# Mus musculus Casp1 (Caspase-1)

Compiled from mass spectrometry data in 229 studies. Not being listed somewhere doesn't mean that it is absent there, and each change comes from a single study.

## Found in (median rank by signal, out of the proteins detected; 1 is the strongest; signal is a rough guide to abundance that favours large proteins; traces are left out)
- N9 microglia; #150 of 6300 (1 study)
- Hoxb8-derived macrophages; #520 of 5100 (2 studies, 440 to 600)
- peritoneal macrophages; #710 of 6800 (1 study)
- small intestine; #620 of 5200 (3 studies, 230 to 1200)
- jejunum; #660 of 4500 (4 studies, 500 to 1700)
- spinal cord macrophages; #900 of 8400 (1 study)
- cecum; #670 of 4200 (1 study)
- proximal colon; #850 of 5900 (1 study)
- colonic mucus; #440 of 1500 (1 study)
- intestinal crypts; #730 of 3800 (2 studies, 320 to 1200)
- bone marrow-derived macrophages; #790 of 4300 (12 studies, middle half 710 to 910)
- distal colon; #940 of 6000 (1 study)
- CD4+ T cells; #1000 of 7100 (5 studies, 770 to 3600)
- intestine; #1000 of 6000 (4 studies, 920 to 1100)
- intestinal epithelial cells; #1100 of 7300 (1 study)
- colon epithelial cells; #1000 of 5800 (4 studies, 700 to 1400)
- peritoneal exudate cells; #930 of 4700 (1 study)
- splenic red pulp macrophages; #1100 of 6400 (1 study)
- colon (Mus musculus with Citrobacter rodentium); #940 of 4700 (1 study)
- preosteoclasts; #1000 of 5600 (1 study)
- marginal zone B cells; #990 of 4900 (1 study)
- splenic marginal zone B cells; #1000 of 4900 (1 study)
- B cells; #1100 of 6000 (3 studies, 900 to 1700)
- natural killer cells; #980 of 4600 (2 studies, 830 to 1100)
- large intestine; #1200 of 7300 (1 study)
- gonadal white adipocytes; #1300 of 7600 (1 study)
- spleen B cells; #1200 of 5900 (2 studies, 1000 to 1300)
- bone marrow inflammatory monocytes; #1300 of 6700 (1 study)
- AML cells; #1200 of 5600 (1 study)
- activated B cells; #1400 of 7800 (2 studies, 850 to 2000)
- colon; #940 of 3300 (12 studies, middle half 880 to 1200)
- liver sinusoidal endothelial cells; #1300 of 6500 (1 study)
- macrophages; #1200 of 5500 (2 studies, 770 to 1700)
- alveolar macrophages; #1000 of 4000 (1 study)
- RAW264.7 cells; #1200 of 5100 (4 studies, 1000 to 1900)
- cultured microglia; #1400 of 7000 (1 study)
- IMG microglial cells; #1500 of 7700 (2 studies, 1200 to 1900)
- small intestine epithelium; #1100 of 4200 (2 studies, 740 to 1600)
- Hoxb8-derived neutrophils; #1100 of 3900 (1 study)
- paw skin; #1500 of 6900 (2 studies, 1400 to 1600)
- intestinal villus; #590 of 1000 (1 study)
- bone marrow monocytes; #1200 of 4100 (1 study)
- intestinal organoids; #1300 of 4600 (3 studies, 1200 to 1800)
- immortalized macrophages; #1300 of 4900 (1 study)
- BMA3.1A7 cells; #1400 of 5500 (1 study)
- colon epithelium (Mus musculus with Citrobacter rodentium); #1500 of 6300 (1 study)
- spleen; #1600 of 6600 (11 studies, middle half 1300 to 2000)
- dorsal root ganglion macrophages; #850 of 1900 (1 study)
- femur; #1600 of 6200 (1 study)
- cortical thymic epithelial cells; #1100 of 2900 (1 study)
- BV-2 cells; #1600 of 6100 (4 studies, 1100 to 2900)
- liver endothelial cells; #1300 of 4100 (1 study)
- ileum; #830 of 1600 (3 studies, 670 to 970)
- pelvis; #1700 of 6100 (1 study)
- forearm bone; #1700 of 6400 (1 study)
- ileum (Mus musculus with Schistosoma mansoni); #740 of 1100 (1 study)
- J774A.1 cells; #1700 of 5900 (1 study)
- peritoneal mast cells; #1600 of 4700 (1 study)
- microglia; #1700 of 5600 (10 studies, middle half 1500 to 1800)
- visceral adipose tissue; #1900 of 6400 (2 studies, 1600 to 2100)
- colon enterocytes; #920 of 1500 (1 study)
- Paneth cells; #1600 of 4600 (1 study)
- cecal contents (microbial community with Mus musculus); #1000 of 1800 (1 study)
- Ba/F3 cells; #1800 of 5700 (1 study)
- bone marrow neutrophils; #1500 of 4000 (3 studies, 1200 to 2000)
- bone marrow pro/pre-B cells; #1600 of 4200 (1 study)
- γδT17 cells; #1900 of 6100 (1 study)
- colon absorptive progenitor cells; #1000 of 1600 (1 study)
- E0771 cells; #1900 of 6000 (1 study)
- calvaria; #1700 of 4600 (1 study)
- bone marrow-derived macrophages (Mus musculus with Mycobacterium avium); #1200 of 2100 (1 study)
- blood myeloid cells; #2000 of 6000 (1 study)
- colon crypt stem cells; #1000 of 1600 (1 study)
- immortalized bone marrow-derived macrophages; #1600 of 3900 (4 studies, 1100 to 1900)
- saliva; #1400 of 2700 (1 study)
- epididymal white adipose tissue; #1900 of 5500 (4 studies, 1600 to 3200)
- bone marrow; #1800 of 4400 (4 studies, 1200 to 2100)
- LSK hematopoietic stem and progenitor cells; #1000 of 1500 (1 study)
- bone marrow-derived dendritic cells; #1500 of 2900 (2 studies)
- Hoxb8 progenitor cells; #1900 of 4800 (1 study)
- bone marrow-derived dendritic cells (Mus musculus with Murine coronavirus); #1500 of 2600 (1 study)
- muscle; #1800 of 3500 (1 study)
- subcutaneous adipose tissue; #2400 of 6200 (2 studies, 2100 to 2600)
- leukemia stem cells; #2300 of 6100 (2 studies, 2200 to 2400)
- T cells; #2400 of 6100 (3 studies, 970 to 4300)
- Paneth cells (Mus musculus with Salmonella enterica); #2100 of 4600 (1 study)
- synovial fluid cells; #1700 of 3100 (1 study)
- lung neutrophils; #2000 of 4000 (2 studies, 1400 to 2700)
- MutuDC cells; #2600 of 6400 (1 study)
- Hoxb8-FL cells; #1600 of 2600 (1 study)
- gonadal adipose tissue; #2600 of 6400 (1 study)
- thymus; #2900 of 7900 (2 studies, 2800 to 3100)
- CD8+ T cells; #2800 of 6900 (10 studies, middle half 2600 to 4000)
- subcutaneous white adipose tissue; #2600 of 6100 (3 studies, 2400 to 3200)
- liver-recruited macrophages; #2300 of 4600 (1 study)
- blood progenitor cells; #3000 of 8300 (1 study)
- RAW264.7 cells (Mus musculus with Streptococcus suis); #1900 of 2800 (1 study)
- hematopoietic progenitor cells; #2900 of 6600 (1 study)
- Th2 cells; #3100 of 7200 (2 studies, 2700 to 3400)
- preMegE bone marrow progenitors; #2500 of 4200 (1 study)
- lung tumor; #2900 of 5500 (1 study)
- lymph node T cells; #3200 of 7000 (1 study)
- blood basophils; #2400 of 3700 (1 study)
- cytotoxic T cells; #3200 of 6600 (5 studies, 1200 to 3400)
- podocytes; #3500 of 7400 (1 study)
- skin; #3000 of 5400 (2 studies, 1700 to 4300)
- lineage-negative bone marrow cells; #2600 of 4000 (1 study)
- embryonic fibroblasts; #3500 of 6200 (2 studies, 2000 to 5000)
- ovary; #3400 of 5900 (1 study)
- lung; #3600 of 6600 (9 studies, middle half 3400 to 4100)
- gastric epithelial cells; #3000 of 4400 (1 study)
- liver; #3800 of 6800 (17 studies, middle half 2600 to 4500)
- heart; #3300 of 5100 (2 studies, 2500 to 4100)
- hippocampus; #3900 of 5800 (2 studies, 3200 to 4600)
- adipose tissue; #4100 of 6500 (1 study)
- brown adipose tissue; #4600 of 7900 (1 study)
- stomach; #4500 of 7400 (2 studies, 4300 to 4700)
- diaphragm; #4200 of 6100 (1 study)
- ML-1 cells; #4600 of 7000 (1 study)
- cortex; #4500 of 6700 (1 study)
- brain; #5100 of 7400 (1 study)
- glomeruli; #6000 of 9700 (1 study)
- Hepa 1-6 cells; #5400 of 7800 (1 study)
- mammary xenograft tumor (Homo sapiens with Mus musculus); #5600 of 8100 (1 study)
- hepatoma cells; #5800 of 8600 (1 study)
- kidney; #6900 of 11000 (1 study)

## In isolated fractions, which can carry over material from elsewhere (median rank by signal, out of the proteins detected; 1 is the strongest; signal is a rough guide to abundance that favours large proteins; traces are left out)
- bone marrow, cytoplasm; #640 of 7300 (1 study)
- intestinal organoids, mitochondria; #670 of 2700 (1 study)
- MH-S cells, extracellular vesicles; #1100 of 4300 (1 study)
- bone marrow, membranes; #2500 of 8500 (1 study)

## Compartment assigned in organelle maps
- cytosol; RAW264.7 cells

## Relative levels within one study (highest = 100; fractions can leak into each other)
- spleen 100, lung 68
- BV-2 cells 100, cultured microglia 72, microglia 49
- small intestine 100, large intestine 58, spleen 38, bone marrow 31, down to liver 8
- paw skin 100, dorsal root ganglion 14, sciatic nerve 13, dorsal spinal cord 5

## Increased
- quizartinib (24 h) vs untreated — mouse Ba/F3 cells expressing FLT3-ITD with the insertion in the juxtamembrane domain — 2x (n=4)
- LPS (10 ng/ml, 24 h) vs untreated — bone marrow-derived macrophages differentiated in vitro with M-CSF from C57BL/6J mice — 1.7x (n=4)
- 4 weeks vs 1 week of age — brain of C57BL/6J mice — 4.7x (n=9)
- high-fat diet vs normal chow diet — interscapular brown adipose tissue of mice — 2.2x (n=4)
- T-cadherin siRNA vs control siRNA — C2C12 mouse myotubes — 1.8x (n=4)
- CD3/CD28 activation for 48 h vs non-stimulated, empty vector — primary CD4+ T cells from mice transduced with an empty vector — 1.5x (n=4)
- Citrobacter rodentium infection (14 days) vs uninfected, in epithelial Dhps-deleted mice — isolated colonic epithelial cells of mice — 1.7x (n=3)
- Elp3 knockout vs control, both DMSO — mouse EPP2 pancreatic cancer cells with doxycycline-induced Cas9 — 3.1x (n=5)
- Ctu1 knockout vs control, both with 50 nM rapamycin — mouse EPP2 pancreatic cancer cells with doxycycline-induced Cas9 — 1.5x (n=5)
- Elp3 knockout vs control, both with 50 nM rapamycin — mouse EPP2 pancreatic cancer cells with doxycycline-induced Cas9 — 2.6x (n=5)
- day 4 neutrophils vs day 0 progenitors, control cells — neutrophils differentiated from mouse Hoxb8 cells for 4 days vs mouse Hoxb8 cell-derived progenitors, before differentiation — 2.4x (n=3)
- Pam3CSK4 priming then transfected Kdo2-lipid A vs untreated — immortalized bone-marrow-derived macrophages from mice — 1.7x (n=3)
- differentiated enterocyte-like state (Wnt inhibition with IWP-2) vs crypt-like state (Wnt stimulation with CHIR99021) — mini-gut organoids grown from mouse Lgr5+ intestinal stem cells in Matrigel — 5.9x (n=3)
- differentiated (Wnt inhibition, IWP-2) vs crypt-like (Wnt stimulation, CHIR99021) — mini-gut organoids grown in Matrigel from mouse Lgr5+ intestinal stem cells — 6x (n=3)
- hepatocyte-specific HyD-LIR-Venus expression (Alb-Cre) vs HyD-LIR flox/flox control without Cre — livers of 5-week-old HyD-LIR flox/flox mice — 5x
- CDAHFD vs regular chow — liver of mice — 1.6x (n=6)
- hepatocyte Tsc1 knockout with RagA GTP vs wild type — livers of adult female mice after 24 h fasting — 1.7x (n=4)
- advanced NASH (fibrotic) vs normal — liver of mice — 2.6x (n=8)
- hepatocyte-specific Atg7 knockout vs control — cytoplasmic fraction of livers from 3-month-old C57BL/6 mice — 4.3x
- C26 tumour-bearing cachexia vs PBS control, both vehicle-treated — liver of adult male CD2F1 mice — 3.6x (n=4)
- fast food-mimicking diet vs low-fat diet, both at 22 °C for 24 weeks — liver of adult male mice — 1.8x (n=6)
- old (24 months) vs young (3 months) — whole lung of C57BL/6 mice — quantified only in old (n=4)
- bleomycin-induced fibrosis at day 28 vs healthy day 0 — lung tissue of mice — 1.6x (n=4)
- Neisseria OMVs (50 µg/mL, 24 h) vs PBS — mouse macrophages in culture — 2.5x (n=3)
- LPS (100 ng/ml, 24 h) vs untrained — macrophages differentiated in culture from mouse Hoxb8 progenitors with M-CSF — 2x (n=4)
- poly(I:C) (10 µg/ml, 24 h) vs untrained — macrophages differentiated in culture from mouse Hoxb8 progenitors with M-CSF — 2.1x (n=4)
- IL-4 and IL-33 vs untreated — cultured primary mouse mast cells — 6.3x (n=4)
- cerulein-induced acute pancreatitis vs sham — pancreas of mice — 2.2x (n=6)
- IFN-γ activation vs resting — phagosomes isolated from RAW264.7 mouse macrophages — 4.9x (n=3)
- Psmb7 knockout vs ROSA control knockout, untreated — RAW264.7-Dox-Cas9 mouse macrophage cells with Cas9 induced by doxycycline — 2x (n=3)
- LPS vs untreated, in ROSA control knockout cells — RAW264.7-Dox-Cas9 mouse macrophage cells with Cas9 induced by doxycycline — 2x (n=3)
- Pkp2 conditional knockout vs control — right ventricle of mice — 1.3x (n=5)
- imiquimod with vehicle gel vs vehicle gel only — back skin of adult mice — 1.7x (n=6)
- 4 weeks vs 1 week of age — spleen of C57BL/6J mice — 2.6x (n=10)
- activated (CD11a-positive) vs control (CD11a-negative) CD4+ T cells, in P2rx7 knockout mice — flow-sorted splenic CD4+ T cells from Plasmodium chabaudi-infected mice at day 6 of infection — quantified only in P2rx7-/- activated (n=3)
- high-fat diet vs control diet — visceral white adipose tissue of adult male C57BL/6 mice — 2.5x (n=6)

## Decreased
- TLR9 ligand added vs none, in wild-type B cells stimulated with anti-IgM and anti-CD40 — splenic CD23+ B cells from mice, purified and stimulated in vitro — 1.5x (n=4)
- TLR9 ligand added vs none, in Rock1 knockout B cells stimulated with anti-IgM and anti-CD40 — splenic CD23+ B cells from mice, purified and stimulated in vitro — 1.3x (n=4)
- anti-CD40 + IL-4 (40 h) vs naive — B cells purified from lymph nodes of adult C57BL/6 mice — 1.6x (n=3)
- FOXK1 overexpression vs empty vector, both activated with CD3/CD28 for 48 h — primary CD4+ T cells from mice transduced with a Foxk1 vector vs primary CD4+ T cells from mice transduced with an empty vector — 1.6x (n=4)
- wild-type C. rodentium-attached cells (6 dpi) vs uninfected — EpCAM+ colonic epithelial cells sorted from distal colon of C57BL/6 mice — 2.4x (n=3)
- CRM12 C. rodentium-attached cells (6 dpi) vs uninfected — EpCAM+ colonic epithelial cells sorted from distal colon of C57BL/6 mice — 2.5x (n=3)
- C. rodentium-attached vs non-attached cells, CRM12 infection at 6 dpi — EpCAM+ colonic epithelial cells sorted from distal colon of C57BL/6 mice — 1.7x (n=3)
- 6-AN/Cys@ZIF-8 (24 h) vs untreated — mouse Hepa1-6 hepatoma cells — 2.6x (n=4)
- Slc6a6 (TauT) knockout vs wild type — Lin-negative leukemia stem cells sorted from spleens of leukemic mice — 2.6x (n=5)
- HCC recurrence vs no recurrence — distant normal liver tissue of mice with hepatocellular carcinoma — 1.8x (n=7)
- cold (5 °C) vs thermoneutral (30 °C), 3 weeks — subcutaneous white adipose tissue of male C57BL/6J mice — 1.6x (n=5)

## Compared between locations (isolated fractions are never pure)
- distal vs proximal colon epithelium — Mus musculus — 1.5x lower (n=4)
- villi vs crypts, both pair-fed — Mus musculus — 1.8x higher (n=7)
- Lgr5-high cells vs Lgr5-low cells — Mus musculus — 1.5x lower (n=12)
- lung vs kidney — Mus musculus — quantified only in lung (n=3)
- pDC vs cDC2 — Mus musculus — 1.5x lower (n=4)
- preCFU-E vs preMegE, both wild type — Mus musculus — 2.2x lower (n=3)
- thymus vs spleen — Mus musculus — quantified only in spleen (n=3)